Intestinal crypt proteome after epithelial Stard7 deletion in Apc wild-type mice

Stard7 transfers phosphatidylcholine from the endoplasmic reticulum to mitochondria, and losing it causes mitochondrial stress with reduced Complex I activity. Here Stard7 was deleted in intestinal epithelial cells using Villin-Cre in mice with normal Apc. Their intestinal crypts were compared with those of floxed controls without deletion.

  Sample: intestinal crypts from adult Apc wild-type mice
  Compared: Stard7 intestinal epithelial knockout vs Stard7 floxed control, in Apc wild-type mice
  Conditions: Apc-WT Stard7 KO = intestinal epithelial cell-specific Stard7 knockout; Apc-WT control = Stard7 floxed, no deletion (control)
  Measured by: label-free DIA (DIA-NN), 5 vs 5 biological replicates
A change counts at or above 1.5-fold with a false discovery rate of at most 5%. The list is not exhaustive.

Of 4074 proteins compared, 7 were higher and 3 lower in “Apc-WT Stard7 KO” than in “Apc-WT control”.

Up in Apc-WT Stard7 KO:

| symbol | protein name | factor | consistent replicates |
| --- | --- | --- | --- |
| Mthfd2 | Bifunctional methylenetetrahydrofolate dehydrogenase/cyclohydrolase, mitochondrial | 3.7x | 5/5 |
| Phgdh | D-3-phosphoglycerate dehydrogenase | 3.1x | 5/5 |
| Asns | Asparagine synthetase [glutamine-hydrolyzing] | 3x | 5/5 |
| Psph | Phosphoserine phosphatase | 2.9x | 5/5 |
| Stom | Stomatin | 2.3x | 5/5 |
| Lpo | Lactoperoxidase | 2.3x | 5/5 |
| Lars1 | Leucine--tRNA ligase, cytoplasmic | 1.7x | 5/5 |

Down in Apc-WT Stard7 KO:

| gene name | protein | factor | consistent replicates |
| --- | --- | --- | --- |
| Ndufb8 | NADH dehydrogenase [ubiquinone] 1 beta subcomplex subunit 8, mitochondrial | 2x | 5/5 |
| Grhpr | Glyoxylate reductase/hydroxypyruvate reductase | 1.8x | 5/5 |
| Cox4i1 | Cytochrome c oxidase subunit 4 isoform 1, mitochondrial | 1.6x | 5/5 |

The proteins that rise include serine synthesis enzymes (Phgdh, Psph), the one-carbon enzyme Mthfd2 and the Atf4 target Asns, pointing to an integrated stress and amino acid response. Respiratory chain subunits Ndufb8 and Cox4i1 are lower.